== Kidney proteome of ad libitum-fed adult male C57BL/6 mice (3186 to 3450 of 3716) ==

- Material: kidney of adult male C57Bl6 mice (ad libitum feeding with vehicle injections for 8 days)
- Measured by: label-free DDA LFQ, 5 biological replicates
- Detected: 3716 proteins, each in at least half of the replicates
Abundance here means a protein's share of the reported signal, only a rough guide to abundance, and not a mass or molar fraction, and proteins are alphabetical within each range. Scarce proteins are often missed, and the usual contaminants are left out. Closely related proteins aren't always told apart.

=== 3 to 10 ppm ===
Alanine--tRNA ligase, mitochondrial (Aars2) [Q14CH7]; Palmitoyl-protein thioesterase ABHD10, mitochondrial (Abhd10) [Q6PE15]; 1-acylglycerol-3-phosphate O-acyltransferase ABHD5 (Abhd5) [Q9DBL9]; Tartrate-resistant acid phosphatase type 5 (Acp5) [Q05117]; Adenosine deaminase (Ada) [P03958]; Mitochondrial inner membrane m-AAA protease component AFG3L1 (Afg3l1) [Q920A7]; Ferroptosis suppressor protein 1 (Aifm2) [Q8BUE4]; RAC-beta serine/threonine-protein kinase (Akt2) [Q60823]; AKT-interacting protein (Aktip) [Q64362]; Alpha-1,3/1,6-mannosyltransferase ALG2 (Alg2) [Q9DBE8]; Alpha-ketoglutarate-dependent dioxygenase alkB homolog 7, mitochondrial (Alkbh7) [Q9D6Z0]; Ankyrin repeat and SAM domain-containing protein 1A (Anks1a) [P59672]; AP-3 complex subunit sigma-2 (Ap3s2) [Q8BSZ2]; Apolipoprotein C-III (Apoc3) [P33622]; Rho GTPase-activating protein 27 (Arhgap27) [A2AB59]; Rho guanine nucleotide exchange factor 28 (Arhgef28) [P97433]; ADP-ribosylation factor-like protein 2 (Arl2) [Q9D0J4]; Armadillo repeat-containing protein 10 (Armc10) [Q9D0L7]; Armadillo repeat-containing protein 6 (Armc6) [Q8BNU0]; 60 kDa lysophospholipase (Aspg) [A0JNU3]; Isoaspartyl peptidase/L-asparaginase (Asrgl1) [Q8C0M9].
Autophagy protein 5 (Atg5) [Q99J83]; Lipid droplet-regulating VLDL assembly factor AUP1 (Aup1) [P70295]; BAG family molecular chaperone regulator 5 (Bag5) [Q8CI32]; Barrier-to-autointegration factor (Banf1) [O54962]; Pre-mRNA-splicing factor SPF27 (Bcas2) [Q9D287]; UPF0696 protein C11orf68 homolog (Bles03) [Q8VD62]; BCL2/adenovirus E1B 19 kDa protein-interacting protein 3 (Bnip3) [O55003]; BRO1 domain-containing protein BROX (Brox) [Q8K2Q7]; Protein BUD31 homolog (Bud31) [Q6PGH1]; Calcium/calmodulin-dependent protein kinase type 1 (Camk1) [Q91YS8]; Caspase-3 (Casp3) [P70677]; Chromobox protein homolog 1 (Cbx1) [P83917]; Coiled-coil domain-containing protein 6 (Ccdc6) [D3YZP9]; CD82 antigen (Cd82) [P40237]; Cyclin-dependent kinase 18 (Cdk18) [Q04899]; Liver carboxylesterase 1 (Ces1) [Q8VCC2]; Rab proteins geranylgeranyltransferase component A 1 (Chm) [Q9QXG2]; Cytosolic iron-sulfur assembly component 2B (Ciao2b) [Q9D187]; Cytoskeleton-associated protein 4 (Ckap4) [Q8BMK4]; H(+)/Cl(-) exchange transporter 3 (Clcn3) [P51791]; H(+)/Cl(-) exchange transporter 5 (Clcn5) [Q9WVD4].
Tetranectin (Clec3b) [P43025]; Conserved oligomeric Golgi complex subunit 4 (Cog4) [Q8R1U1]; Conserved oligomeric Golgi complex subunit 5 (Cog5) [Q8C0L8]; Coenzyme Q-binding protein COQ10 homolog B, mitochondrial (Coq10b) [Q3THF9]; Atypical kinase COQ8B, mitochondrial (Coq8b) [Q566J8]; Protein CREG1 (Creg1) [O88668]; Protein disulfide isomerase Creld2 (Creld2) [Q9CYA0]; Tyrosine-protein kinase CSK (Csk) [P41241]; CWF19-like protein 1 (Cwf19l1) [Q8CI33]; Cytochrome P450 2S1 (Cyp2s1) [Q9DBX6]; Cytochrome P450 4A14 (Cyp4a14) [O35728]; Dephospho-CoA kinase domain-containing protein (Dcakd) [Q8BHC4]; DEP domain-containing mTOR-interacting protein (Deptor) [Q570Y9]; Disks large-associated protein 4 (Dlgap4) [B1AZP2]; DnaJ homolog subfamily B member 6 (Dnajb6/Dnajb7) [O54946]; Developmentally-regulated GTP-binding protein 2 (Drg2) [Q9QXB9]; Elongator complex protein 1 (Elp1) [Q7TT37]; Elongator complex protein 2 (Elp2) [Q91WG4]; ER membrane protein complex subunit 10 (Emc10) [Q3TAS6]; ER membrane protein complex subunit 3 (Emc3) [Q99KI3]; Emerin (Emd) [O08579].
Enolase-phosphatase E1 (Enoph1) [Q8BGB7]; Ectonucleotide pyrophosphatase/phosphodiesterase family member 3 (Enpp3) [Q6DYE8]; Glycerophosphocholine cholinephosphodiesterase ENPP6 (Enpp6) [Q8BGN3]; Alpha-endosulfine (Ensa) [P60840]; Erbin (Erbin) [Q80TH2]; Endoplasmic reticulum metallopeptidase 1 (Ermp1) [Q3UVK0]; Protein FAM91A1 (Fam91a1) [Q3UVG3]; FAST kinase domain-containing protein 2, mitochondrial (Fastkd2) [Q922E6]; Filamin-binding LIM protein 1 (Fblim1) [Q71FD7]; Fibulin-1 (Fbln1) [Q08879]; F-box only protein 7 (Fbxo7) [Q3U7U3]; F-box/WD repeat-containing protein 11 (Fbxw11) [Q5SRY7]; FERRY endosomal RAB5 effector complex subunit 3 (Ferry3) [Q91YN0]; Pre-mRNA 3'-end-processing factor FIP1 (Fip1l1) [Q9D824]; FERM domain-containing protein 8 (Frmd8) [Q3UFK8]; FYVE and coiled-coil domain-containing protein 1 (Fyco1) [Q8VDC1]; Polypeptide N-acetylgalactosaminyltransferase 1 (Galnt1) [O08912]; Transcriptional repressor p66-beta (Gatad2b) [Q8VHR5]; ADP-ribosylation factor-binding protein GGA2 (Gga2) [Q6P5E6]; GRB10-interacting GYF protein 2 (Gigyf2) [Q6Y7W8]; Beta-galactosidase-1-like protein (Glb1l) [Q8VC60].
Golgin subfamily A member 3 (Golga3) [P55937]; Golgi phosphoprotein 3 (Golph3) [Q9CRA5]; Golgi SNAP receptor complex member 2 (Gosr2) [O35166]; Phosphatidylinositol-glycan-specific phospholipase D (Gpld1) [O70362]; Guanylate cyclase soluble subunit alpha-1 (Gucy1a1) [Q9ERL9]; Guanylate cyclase soluble subunit beta-1 (Gucy1b1) [O54865]; Translation factor Guf1, mitochondrial (Guf1) [Q8C3X4]; Intracellular hyaluronan-binding protein 4 (Habp4) [Q9JKS5]; 5'-deoxynucleotidase HDDC2 (Hddc2) [Q3SXD3]; E3 ubiquitin-protein ligase HECTD1 (Hectd1) [Q69ZR2]; Probable E3 ubiquitin-protein ligase HERC4 (Herc4) [Q6PAV2]; Hepatocyte nuclear factor 1-beta (Hnf1b) [P27889]; Hepatocyte nuclear factor 4-alpha (Hnf4a) [P49698]; Protein Hook homolog 2 (Hook2) [Q7TMK6]; Inactive hydroxysteroid dehydrogenase-like protein 1 (Hsdl1) [Q8BTX9]; Hsp70-binding protein 1 (Hspbp1) [Q99P31]; 17S U2 SnRNP complex component HTATSF1 (Htatsf1) [Q8BGC0]; Inositol polyphosphate 1-phosphatase (Inpp1) [P49442]; Integrator complex subunit 3 (Ints3) [Q7TPD0]; Importin-9 (Ipo9) [Q91YE6]; Interferon regulatory factor 3 (Irf3) [P70671].
Iron-sulfur cluster assembly 2 homolog, mitochondrial (Isca2) [Q9DCB8]; E3 ubiquitin-protein ligase Itchy (Itch) [Q8C863]; E3 ubiquitin-protein ligase KCMF1 (Kcmf1) [Q80UY2]; Kinesin-like protein KIF13A (Kif13a) [Q9EQW7]; Importin subunit alpha-5 (Kpna1) [Q60960]; La-related protein 4B (Larp4b) [Q6A0A2]; La-related protein 7 (Larp7) [Q05CL8]; Lipid droplet-associated hydrolase (Ldah) [Q8BVA5]; Lipoyl synthase, mitochondrial (Lias) [Q99M04]; Lysophospholipid acyltransferase 5 (Lpcat3) [Q91V01]; Phosphatidate phosphatase LPIN1 (Lpin1) [Q91ZP3]; Protein LSM12 (Lsm12) [Q9D0R8]; Latexin (Lxn) [P70202]; Protein MAL2 (Mal2) [Q8BI08]; Epididymis-specific alpha-mannosidase (Man2b2) [O54782]; Cell surface glycoprotein MUC18 (Mcam) [Q8R2Y2]; Microfibrillar-associated protein 1B (Mfap1b/Mfap1a) [C0HKD9]; Microfibril-associated glycoprotein 4 (Mfap4) [Q9D1H9]; Mitofusin-1 (Mfn1) [Q811U4]; Calcium uptake protein 1, mitochondrial (Micu1) [Q8VCX5]; Misshapen-like kinase 1 (Mink1) [Q9JM52].
Target of rapamycin complex subunit LST8 (Mlst8) [Q9DCJ1]; Max-like protein X (Mlx) [O08609]; MMS19 nucleotide excision repair protein homolog (Mms19) [Q9D071]; Molybdenum cofactor biosynthesis protein 1 (Mocs1) [Q5RKZ7]; C-type mannose receptor 2 (Mrc2) [Q64449]; NADH-ubiquinone oxidoreductase chain 2 (mt-Nd2) [P03893]; Metastasis-associated protein MTA2 (Mta2) [Q9R190]; Translation initiation factor IF-2, mitochondrial (Mtif2) [Q91YJ5]; Translation initiation factor IF-3, mitochondrial (Mtif3) [Q9CZD5]; SH2/SH3 adapter protein Nck1 (Nck1) [Q99M51]; Adaptin ear-binding coat-associated protein 1 (Necap1) [Q9CR95]; E3 ubiquitin-protein ligase NEDD4-like (Nedd4l) [Q8CFI0]; Serine/threonine-protein kinase Nek9 (Nek9) [Q8K1R7]; NHL repeat-containing protein 3 (Nhlrc3) [Q8CCH2]; NHS-like protein 2 (Nhsl2) [B1AXH1]; Glucocorticoid receptor (Nr3c1) [P06537]; Cytosolic Fe-S cluster assembly factor NUBP1 (Nubp1) [Q9R060]; FMR1-interacting protein NUFIP2 (Nufip2) [Q5F2E7]; Nucleoporin NUP35 (Nup35) [Q8R4R6]; Nucleoporin Nup37 (Nup37) [Q9CWU9]; Nuclear pore complex protein Nup50 (Nup50) [Q9JIH2].
Protein odr-4 homolog (Odr4) [Q4PJX1]; Mimecan (Ogn) [Q62000]; Oxidoreductase-like domain-containing protein 1 (Oxld1) [Q9CR10]; Ig lambda-1 chain C region (P01843); Peroxisomal N(1)-acetyl-spermine/spermidine oxidase (Paox) [Q8C0L6]; PDZ and LIM domain protein 3 (Pdlim3) [O70209]; Polymeric immunoglobulin receptor (Pigr) [O70570]; Phosphatidylinositol 3-kinase regulatory subunit alpha (Pik3r1) [P26450]; Phosphoinositide 3-kinase regulatory subunit 4 (Pik3r4) [Q8VD65]; Phosphatidylinositol 5-phosphate 4-kinase type-2 alpha (Pip4k2a) [O70172]; Pleckstrin homology domain-containing family F member 1 (Plekhf1) [Q3TB82]; Serum paraoxonase/arylesterase 2 (Pon2) [Q62086]; E3 ubiquitin-protein ligase PPP1R11 (Ppp1r11) [Q8K1L5]; Serine/threonine-protein phosphatase 4 catalytic subunit (Ppp4c) [P97470]; Serine/threonine-protein phosphatase 4 regulatory subunit 1 (Ppp4r1) [Q8K2V1]; Serine/threonine-protein phosphatase 4 regulatory subunit 2 (Ppp4r2) [Q0VGB7]; cAMP-dependent protein kinase catalytic subunit alpha (Prkaca) [P05132]; Mitochondrial ribonuclease P catalytic subunit (Prorp) [Q8JZY4]; Proline-rich protein 15-like protein (Prr15l) [Q8JZM2]; Prostamide/prostaglandin F synthase (Prxl2b) [Q9DB60]; Proteasome subunit beta type-8 (Psmb8) [P28063].
Receptor-type tyrosine-protein phosphatase alpha (Ptpra) [P18052]; Receptor-type tyrosine-protein phosphatase delta (Ptprd) [Q64487]; UPF0235 protein C15orf40 homolog (Q9CRC3); Glutamyl-tRNA(Gln) amidotransferase subunit A, mitochondrial (Qrsl1) [Q9CZN8]; Ras-related protein Rab-9A (Rab9a) [Q9R0M6]; Double-strand-break repair protein rad21 homolog (Rad21) [Q61550]; RNA-binding protein 10 (Rbm10) [Q99KG3]; RNA-binding protein 7 (Rbm7) [Q9CQT2]; Retinol-binding protein 1 (Rbp1) [Q00915]; Retinol dehydrogenase 10 (Rdh10) [Q8VCH7]; Transcription factor p65 (Rela) [Q04207]; RalBP1-associated Eps domain-containing protein 2 (Reps2) [Q80XA6]; Rab-interacting lysosomal protein (Rilp) [Q5ND29]; Receptor-interacting serine/threonine-protein kinase 1 (Ripk1) [Q60855]; Required for meiotic nuclear division protein 1 homolog (Rmnd1) [Q8CI78]; E3 ubiquitin-protein ligase RNF114 (Rnf114) [Q9ET26]; E3 ubiquitin-protein ligase RNF213 (Rnf213) [E9Q555]; RNA polymerase II-associated protein 3 (Rpap3) [Q9D706]; Syntenin-1 (Sdcbp) [O08992]; Succinate dehydrogenase assembly factor 4, mitochondrial (Sdhaf4) [Q8BTE0]; Translocation protein SEC63 homolog (Sec63) [Q8VHE0].
Septin-6 (Septin6) [Q9R1T4]; SEC14 domain and spectrin repeat-containing protein 1 (Sestd1) [Q80UK0]; Endophilin-A2 (Sh3gl1) [Q62419]; Endophilin-B2 (Sh3glb2) [Q8R3V5]; Sickle tail protein (Skt) [A2AQ25]; Solute carrier family 12 member 6 (Slc12a6) [Q924N4]; Solute carrier family 22 member 13 (Slc22a13) [Q6A4L0]; Long-chain fatty acid transport protein 1 (Slc27a1) [Q60714]; Zinc transporter SLC39A7 (Slc39a7) [Q31125]; Sodium/glucose cotransporter 4 (Slc5a9) [Q8VDT1]; Y+L amino acid transporter 1 (Slc7a7) [Q9Z1K8]; Sodium/hydrogen exchanger 3 (Slc9a3) [G3X939]; Solute carrier organic anion transporter family member 1A6 (Slco1a6) [Q99J94]; Schlafen family member 5 (Slfn5) [Q8CBA2]; Sarcolemmal membrane-associated protein (Slmap) [Q3URD3]; Mothers against decapentaplegic homolog 2 (Smad2/Smad3) [Q62432]; Stromal membrane-associated protein 2 (Smap2) [Q7TN29]; SWI/SNF-related matrix-associated actin-dependent regulator of chromatin subfamily D member 2 (Smarcd2) [Q99JR8]; SWI/SNF-related matrix-associated actin-dependent regulator of chromatin subfamily E member 1 (Smarce1) [O54941]; Smoothelin (Smtn) [Q921U8]; Protein-lysine N-trimethyltransferase SMYD5 (Smyd5) [Q3TYX3].
Gamma-synuclein (Sncg) [Q9Z0F7]; Sortilin-related receptor (Sorl1) [O88307]; Spartin (Spart) [Q8R1X6]; Osteopontin (Spp1) [P10923]; Proto-oncogene tyrosine-protein kinase Src (Src) [P05480]; Spermidine synthase (Srm) [Q64674]; Signal recognition particle 9 kDa protein (Srp9) [P49962]; Signal transducing adapter molecule 2 (Stam2) [O88811]; Double-stranded RNA-binding protein Staufen homolog 1 (Stau1) [Q9Z108]; Serine/threonine-protein kinase 25 (Stk25) [Q9Z2W1]; Stathmin (Stmn1) [P54227]; Supervillin (Svil) [Q8K4L3]; Symplekin (Sympk) [Q80X82]; Phosphatidate cytidylyltransferase, mitochondrial (Tamm41) [Q3TUH1]; Deoxyribonuclease TATDN1 (Tatdn1) [Q6P8M1]; Tax1-binding protein 1 homolog (Tax1bp1) [Q3UKC1]; TBC1 domain family member 8B (Tbc1d8b) [A3KGB4]; Treacle protein (Tcof1) [O08784]; Transcription elongation factor, mitochondrial (Tefm) [Q5SSK3]; Transforming growth factor beta-1-induced transcript 1 protein (Tgfb1i1) [Q62219]; Metalloproteinase inhibitor 3 (Timp3) [P39876].
Transmembrane emp24 domain-containing protein 5 (Tmed5) [Q9CXE7]; Transmembrane protein 177 (Tmem177) [Q8BPE4]; Transmembrane protein 229A (Tmem229a) [B9EJI9]; Transmembrane protein 43 (Tmem43) [Q9DBS1]; TOM1-like protein 1 (Tom1l1) [Q923U0]; Mitochondrial import receptor subunit TOM20 homolog (Tomm20) [Q9DCC8]; DNA topoisomerase 3-beta-1 (Top3b) [Q9Z321]; Two pore calcium channel protein 1 (Tpcn1) [Q9EQJ0]; Tumor protein p63-regulated gene 1-like protein (Tprg1l) [Q9DBS2]; EKC/KEOPS complex subunit Tprkb (Tprkb) [Q8QZZ7]; Trafficking protein particle complex subunit 1 (Trappc1) [Q5NCF2]; Trafficking protein particle complex subunit 5 (Trappc5) [Q9CQA1]; Trehalase (Treh) [Q9JLT2]; E3 ubiquitin-protein ligase TRIM56 (Trim56) [Q80VI1]; Cdc42-interacting protein 4 (Trip10) [Q8CJ53]; tRNA methyltransferase 10 homolog C (Trmt10c) [Q3UFY8]; Tuberin (Tsc2) [Q61037]; Tetratricopeptide repeat protein 1 (Ttc1) [Q91Z38]; Tetratricopeptide repeat protein 7A (Ttc7a) [Q8BGB2]; Ubiquitin-associated protein 2 (Ubap2) [Q91VX2]; Ubiquitin-like protein 5 (Ubl5) [Q9EPV8].
Ubiquinol-cytochrome c reductase complex assembly factor 1 (Uqcc1) [Q9CWU6]; Spermatogenesis-defective protein 39 homolog (Vipas39) [Q8BGQ1]; Vacuolar protein sorting-associated protein 18 homolog (Vps18) [Q8R307]; Vesicle transport through interaction with t-SNAREs homolog 1A (Vti1a) [O89116]; Tryptophan--tRNA ligase, mitochondrial (Wars2) [Q9CYK1]; WD repeat and FYVE domain-containing protein 3 (Wdfy3) [Q6VNB8]; WD repeat domain phosphoinositide-interacting protein 3 (Wdr45b) [Q9CR39]; YTH domain-containing family protein 1 (Ythdf1) [P59326]; YTH domain-containing family protein 2 (Ythdf2) [Q91YT7]; Zinc finger CCCH domain-containing protein 15 (Zc3h15) [Q3TIV5]; Zinc finger RNA-binding protein (Zfr) [O88532]; Zinc finger protein 638 (Znf638) [Q61464]; Centromere/kinetochore protein zw10 homolog (Zw10) [O54692].